# Tb927.1.420 (retrotransposon hot spot protein 5 (RHS5), putative), Trypanosoma brucei

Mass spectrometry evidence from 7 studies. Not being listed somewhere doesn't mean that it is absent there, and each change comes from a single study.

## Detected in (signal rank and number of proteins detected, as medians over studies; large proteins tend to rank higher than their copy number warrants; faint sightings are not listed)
- bloodstream-form parasites (Trypanosoma brucei brucei with Mus musculus); rank 130 of 5300 (1 study)
- bloodstream form; rank 490 of 3900 (1 study)
- cultured cells; rank 760 of 3500 (5 studies, 650 to 1500)